**Mus musculus Mtch2 (Mitochondrial carrier homolog 2) (entries 1 to 248 of 497)**

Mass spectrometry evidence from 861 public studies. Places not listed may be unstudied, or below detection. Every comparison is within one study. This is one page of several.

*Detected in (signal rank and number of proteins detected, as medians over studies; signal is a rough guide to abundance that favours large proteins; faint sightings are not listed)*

  triceps brachii muscle — #110 of 2000 (1 study)
  adipose tissue — #250 of 6500 (1 study)
  small intestine epithelium — #240 of 4200 (2 studies, 160 to 310)
  lymph node fibroblastic reticular cells — #210 of 2800 (1 study)
  round spermatids — #320 of 6100 (2 studies, 140 to 510)
  mixed forebrain culture — #240 of 3300 (1 study)
  brown adipose tissue — #260 of 3800 (12 studies, middle half 180 to 400)
  proximal colon — #380 of 5900 (1 study)
  right atrium — #380 of 5500 (2 studies, 160 to 590)
  jejunum — #350 of 4500 (4 studies, 320 to 900)
  small cell lung cancer cells — #400 of 5700 (1 study)
  cardiomyocytes — #230 of 1800 (3 studies, 210 to 290)
  primary neurons — #390 of 5000 (2 studies, 230 to 540)
  hippocampal neurons — #490 of 7300 (2 studies, 380 to 590)
  left ventricle — #400 of 4700 (6 studies, 170 to 1100)
  gastric epithelial cells — #380 of 4400 (1 study)
  left atrium — #420 of 5300 (2 studies, 150 to 700)
  right ventricle — #420 of 4800 (4 studies, 190 to 640)
  thoracic aorta — #400 of 4400 (2 studies, 270 to 540)
  kidney tubules — #480 of 6100 (2 studies, 420 to 540)
  intestinal organoids — #420 of 4600 (3 studies, 290 to 640)
  reprogrammed hepatocytes — #390 of 3800 (1 study)
  middle cerebral artery — #210 of 1100 (1 study)
  dentate gyrus — #390 of 3800 (2 studies, 190 to 590)
  cortical cultures (Mus musculus with Human alphaherpesvirus 1) — #400 of 4100 (1 study)
  testis — #440 of 4800 (10 studies, middle half 230 to 760)
  intestinal villus — #200 of 1000 (1 study)
  skeletal muscle fibers — #250 of 1500 (3 studies, 160 to 280)
  heart — #380 of 3400 (38 studies, middle half 300 to 540)
  soleus muscle — #430 of 4200 (7 studies, 170 to 810)
  hepatocytes — #400 of 3600 (6 studies, 160 to 2300)
  distal colon — #520 of 6000 (1 study)
  quadriceps muscle — #380 of 3100 (3 studies, 370 to 900)
  pancreatic islets — #520 of 5700 (6 studies, 300 to 1600)
  cerebellum — #420 of 3500 (12 studies, middle half 370 to 500)
  pulmonary artery smooth muscle cells — #340 of 2200 (1 study)
  gastrocnemius muscle — #370 of 2700 (7 studies, 240 to 650)
  corpus callosum — #520 of 5100 (2 studies, 290 to 760)
  heart infarct border zone — #400 of 2900 (1 study)
  extensor digitorum longus muscle — #430 of 3400 (2 studies, 380 to 480)
  hepatoma cells — #700 of 8600 (1 study)
  caudate putamen — #290 of 1500 (1 study)
  heart left ventricle — #360 of 2200 (7 studies, 80 to 1000)
  brainstem — #540 of 5000 (2 studies, 530 to 560)
  cortex — #450 of 3400 (4 studies, 390 to 740)
  hippocampus — #510 of 4200 (45 studies, middle half 380 to 680)
  cancer-associated fibroblasts — #580 of 5500 (1 study)
  intestinal smooth muscle — #240 of 960 (1 study)
  medial forebrain bundle — #310 of 1500 (1 study)
  superior mesenteric artery — #400 of 2400 (1 study)
  striatum — #550 of 4600 (10 studies, middle half 480 to 700)
  hypothalamus — #570 of 5000 (8 studies, middle half 460 to 740)
  peritoneal macrophages — #680 of 6800 (1 study)
  pancreatic cancer organoids — #590 of 5100 (1 study)
  C2C12 myotubes — #520 of 3700 (4 studies, 350 to 770)
  olfactory bulb — #520 of 3600 (3 studies, 500 to 540)
  colon epithelial cells — #600 of 4700 (5 studies, 220 to 2700)
  cecum — #570 of 4200 (1 study)
  ventral mesencephalon — #340 of 1500 (1 study)
  liver — #600 of 4500 (95 studies, middle half 440 to 980)
  GT1-7 cells — #550 of 3700 (1 study)
  embryonic cerebral cortex — #710 of 6200 (2 studies, 680 to 740)
  marginal zone B cells — #640 of 4900 (1 study)
  naive CD4+ T cells — #560 of 3800 (3 studies, 400 to 1000)
  splenic marginal zone B cells — #640 of 4900 (1 study)
  intestine — #710 of 6000 (4 studies, 400 to 1900)
  medial prefrontal cortex — #450 of 2400 (1 study)
  BV-2 cells — #720 of 6000 (5 studies, 370 to 2600)
  kidney — #640 of 4800 (28 studies, middle half 510 to 840)
  lacrimal gland — #350 of 1500 (1 study)
  MIN6 cells — #700 of 5600 (2 studies, 690 to 710)
  intestinal epithelial cells — #800 of 7300 (1 study)
  cerebral cortex — #630 of 4400 (16 studies, middle half 400 to 1200)
  spermatocytes — #800 of 7000 (1 study)
  liver-recruited macrophages — #650 of 4600 (1 study)
  mesangial cells — #560 of 3500 (1 study)
  J774A.1 cells — #740 of 5900 (1 study)
  lung adenocarcinoma cells — #720 of 5500 (1 study)
  splenic red pulp macrophages — #780 of 6400 (1 study)
  hippocampal slice culture — #420 of 1800 (1 study)
  cultured microglia — #830 of 7000 (1 study)
  tibialis anterior muscle — #440 of 1900 (4 studies, 300 to 470)
  tenocytes — #780 of 6200 (1 study)
  C2C12 cells — #790 of 6100 (2 studies, 650 to 930)
  gonadal white adipocytes — #890 of 7600 (1 study)
  LM3 cells — #770 of 5800 (1 study)
  brain endothelial cells — #680 of 4300 (5 studies, 460 to 1100)
  type II pneumocytes — #420 of 1600 (1 study)
  kidney cortex — #420 of 1700 (1 study)
  small intestine — #810 of 6000 (2 studies, 600 to 1000)
  spinal cord — #600 of 3300 (4 studies, 470 to 740)
  hematopoietic stem cells — #730 of 4900 (2 studies, 580 to 880)
  circle of Willis — #660 of 4000 (1 study)
  3T3-L1 adipocytes — #580 of 3000 (1 study)
  cortical cultures — #710 of 4200 (1 study)
  spleen B cells — #840 of 5900 (2 studies, 680 to 1000)
  hematopoietic progenitor cells — #900 of 6600 (1 study)
  cortical neurons — #770 of 4900 (9 studies, middle half 520 to 1300)
  immortalized bone marrow-derived macrophages — #840 of 5700 (2 studies, 660 to 1000)
  blood myeloid cells — #860 of 6000 (1 study)
  IMG microglial cells — #990 of 7700 (2 studies, 940 to 1000)
  intestinal crypt (Paneth cell-enriched) — #360 of 1000 (1 study)
  brain — #770 of 4700 (44 studies, middle half 590 to 1200)
  Hoxb8-derived macrophages — #810 of 5100 (2 studies, 790 to 830)
  kidney (Mus musculus with Mouse kidney parvovirus) — #520 of 2100 (1 study)
  Y1 cells — #670 of 3400 (1 study)
  gastruloids — #820 of 5000 (1 study)
  stomach — #1000 of 7700 (3 studies, 730 to 1000)
  aorta — #620 of 2800 (6 studies, 490 to 1100)
  MutuDC cells — #960 of 6400 (1 study)
  astrocytes — #990 of 6800 (2 studies, 500 to 1500)
  primary hepatocytes — #840 of 4900 (2 studies, 420 to 1300)
  spinal cord macrophages — #1100 of 8400 (1 study)
  sperm — #790 of 4200 (3 studies, 240 to 1100)
  forebrain excitatory neurons — #840 of 4700 (1 study)
  bEnd.3 cells — #900 of 5300 (2 studies, 890 to 920)
  aortic root — #610 of 2400 (1 study)
  preosteoclasts — #920 of 5600 (1 study)
  head — #960 of 5800 (1 study)
  cytotoxic T cells — #1000 of 6600 (5 studies, 840 to 1700)
  suprachiasmatic nucleus — #490 of 1500 (1 study)
  subcutaneous white adipose tissue — #1000 of 6100 (3 studies, 700 to 1100)
  ileum — #510 of 1600 (3 studies, 390 to 850)
  glomerulus — #820 of 4100 (4 studies, 660 to 1500)
  kidney glomerulus — #1200 of 8800 (1 study)
  skeletal muscle — #740 of 3200 (16 studies, middle half 520 to 1100)
  gonadal adipose tissue — #1000 of 6400 (1 study)
  Purkinje cells — #670 of 2600 (1 study)
  small mesenteric artery — #430 of 1100 (1 study)
  large intestine — #1100 of 7300 (1 study)
  colon — #780 of 3400 (11 studies, middle half 610 to 1100)
  dorsal root ganglion — #1200 of 7900 (3 studies, 1000 to 2800)
  ovary — #1100 of 6900 (2 studies, 980 to 1200)
  activated B cells — #1200 of 7800 (2 studies, 1100 to 1300)
  alveolar macrophages — #850 of 4000 (1 study)
  MEF cells — #970 of 5100 (1 study)
  thalamus — #980 of 5200 (2 studies, 290 to 1700)
  Hoxb8-derived neutrophils — #850 of 3900 (1 study)
  AML12 cells — #880 of 4100 (3 studies, 800 to 1200)
  pancreatic cancer cells — #1200 of 7100 (1 study)
  subcutaneous adipose tissue — #1100 of 6200 (2 studies, 800 to 1400)
  activated T cells — #670 of 2300 (1 study)
  BMA3.1A7 cells — #1000 of 5500 (1 study)
  frontal cortex — #1000 of 5400 (2 studies, 570 to 1500)
  neural retina — #1100 of 6200 (2 studies, 970 to 1300)
  motor cortex — #650 of 2100 (1 study)
  embryonic fibroblasts — #990 of 4800 (26 studies, middle half 750 to 1300)
  microglia — #1100 of 5600 (10 studies, middle half 930 to 1900)
  back skin — #870 of 3600 (1 study)
  intestinal crypts — #890 of 3800 (2 studies, 180 to 1600)
  embryonic stem cells — #1000 of 4900 (26 studies, middle half 740 to 1600)
  natural killer cells — #990 of 4600 (2 studies, 810 to 1200)
  alveolar type 2 cells — #900 of 3700 (1 study)
  muscle stem cells — #1100 of 5900 (2 studies, 1000 to 1300)
  colon epithelium (Mus musculus with Citrobacter rodentium) — #1200 of 6300 (1 study)
  CD8+ T cells — #1200 of 6600 (13 studies, middle half 1000 to 1400)
  retina — #820 of 3000 (16 studies, middle half 680 to 1200)
  inhibitory forebrain neurons — #920 of 3800 (1 study)
  embryo — #1100 of 5700 (1 study)
  primary myoblasts — #1100 of 5000 (2 studies, 620 to 1500)
  CGR8 cells — #1200 of 6000 (1 study)
  Hoxb8 progenitor cells — #1000 of 4800 (1 study)
  neural stem cells — #970 of 4000 (3 studies, 870 to 1400)
  prostate — #850 of 3100 (2 studies, 770 to 930)
  nucleus accumbens — #630 of 1700 (4 studies, 340 to 3400)
  cortical thymic epithelial cells — #830 of 2900 (1 study)
  liver endothelial cells — #980 of 4100 (1 study)
  pancreas — #1300 of 7000 (3 studies, 1000 to 1300)
  thymus — #1400 of 7800 (3 studies, 1200 to 1500)
  glomerular endothelial cells — #990 of 4000 (1 study)
  visceral adipose tissue — #1200 of 6300 (2 studies, 920 to 1600)
  spinal cord stem cell cultures — #1100 of 4900 (1 study)
  somites — #1400 of 7500 (1 study)
  lung tumor — #1100 of 5000 (2 studies, 780 to 1500)
  prefrontal cortex — #1200 of 5600 (4 studies, 650 to 1400)
  cerebral microvessels — #770 of 2300 (1 study)
  Hoxb8-FL cells — #820 of 2600 (1 study)
  calvarial osteoblasts — #1100 of 4800 (1 study)
  cortico-hippocampal neurons — #1000 of 3800 (1 study)
  bone marrow-derived macrophages (Mus musculus with Mycobacterium avium) — #760 of 2100 (1 study)
  EpH4 cells — #700 of 1800 (1 study)
  epididymal white adipose tissue — #1100 of 4800 (5 studies, 850 to 1400)
  Neuro-2a cells — #1200 of 5200 (4 studies, 350 to 1500)
  flexor digitorum brevis muscle — #680 of 1700 (1 study)
  ileum (Mus musculus with Schistosoma mansoni) — #550 of 1100 (1 study)
  bone marrow — #1100 of 4400 (4 studies, 610 to 2300)
  NCU10K cells — #1000 of 3600 (1 study)
  bone marrow-derived dendritic cells — #900 of 2900 (2 studies, 800 to 1000)
  anterior presomitic mesoderm — #1500 of 7500 (1 study)
  CD4+ T cells — #1300 of 6100 (9 studies, middle half 930 to 1500)
  lung — #1200 of 5400 (20 studies, middle half 1000 to 1700)
  colon (Mus musculus with Citrobacter rodentium) — #1200 of 4700 (1 study)
  spermatogonia — #1300 of 5900 (2 studies, 920 to 1700)
  osteoclasts — #1000 of 3400 (1 study)
  induced regulatory T cells — #1100 of 3800 (1 study)
  RIL-175 cells — #750 of 1900 (1 study)
  T-cell blasts — #1100 of 4100 (1 study)
  skin — #1200 of 5100 (2 studies, 840 to 1600)
  CLU177 cells — #1100 of 4100 (1 study)
  granulosa cells — #980 of 3200 (1 study)
  hippocampal CA pyramidal cell layer — #1100 of 3800 (1 study)
  cultured hippocampal neurons — #1200 of 4400 (1 study)
  macrophages — #1300 of 5500 (2 studies, 920 to 1700)
  muscle — #1100 of 3500 (3 studies, 320 to 1400)
  activated CD4+ T cells — #1200 of 4600 (2 studies, 1000 to 1400)
  T cells — #1300 of 5100 (4 studies, 680 to 2400)
  pluripotent stem cells — #1500 of 7000 (1 study)
  peritoneal mast cells — #1200 of 4700 (1 study)
  cecal submucosal edema — #820 of 2100 (1 study)
  KP-1 cells — #1100 of 3600 (1 study)
  RAW264.7 cells — #1300 of 5300 (3 studies, 1000 to 1500)
  forepaw — #1100 of 3500 (1 study)
  dentate gyrus granule cell layer — #1100 of 3700 (1 study)
  cardiac outflow tract — #1500 of 6200 (1 study)
  pericytes — #1300 of 5000 (1 study)
  sciatic nerve — #1500 of 6400 (5 studies, 1100 to 1600)
  AML cells — #1400 of 5600 (1 study)
  skin fibroblasts — #1400 of 5400 (1 study)
  bone marrow-derived dendritic cells (Mus musculus with Murine coronavirus) — #960 of 2600 (1 study)
  paw skin — #1600 of 6900 (2 studies, 1400 to 1800)
  fibroblasts — #1500 of 6400 (2 studies, 800 to 2300)
  bone marrow-derived macrophages — #1100 of 3600 (13 studies, middle half 850 to 1300)
  cortical astrocytes — #1200 of 3900 (2 studies, 800 to 1600)
  γδT17 cells — #1500 of 6100 (1 study)
  blood progenitor cells — #1800 of 8300 (1 study)
  ventral tegmental area — #1100 of 3200 (1 study)
  rectus femoris muscle — #1000 of 2700 (1 study)
  mIMCD-3 cells — #1400 of 5100 (2 studies, 1200 to 1500)
  naive CD8+ T cells — #1300 of 4700 (2 studies, 1100 to 1600)
  neuroblastoma tumor — #1800 of 8200 (2 studies, 960 to 2600)
  lung tumor-derived cells — #840 of 1800 (1 study)
  CT26 cells — #910 of 2100 (1 study)
  posterior presomitic mesoderm — #1700 of 7400 (1 study)
  NSC-34 cells — #1600 of 6300 (1 study)
  Paneth cells — #1400 of 4600 (1 study)
  RAW264.7 cells (Mus musculus with Streptococcus suis) — #1100 of 2800 (1 study)
  back skin dermis — #900 of 1900 (1 study)
  bone marrow pro/pre-B cells — #1300 of 4200 (1 study)
  NIH-3T3 cells — #1400 of 4300 (7 studies, 480 to 1700)
  N9 microglia — #1700 of 6300 (1 study)
  submandibular gland — #1300 of 3900 (1 study)
  calvaria — #1400 of 4600 (1 study)
  nucleus pulposus — #1400 of 4300 (1 study)
  forebrain — #1900 of 7600 (1 study)
  leukemia stem cells — #1700 of 6100 (2 studies, 1500 to 1800)
  Paneth cells (Mus musculus with Salmonella enterica) — #1500 of 4600 (1 study)
  blood basophils — #1300 of 3700 (1 study)
  peritoneal exudate cells — #1500 of 4700 (1 study)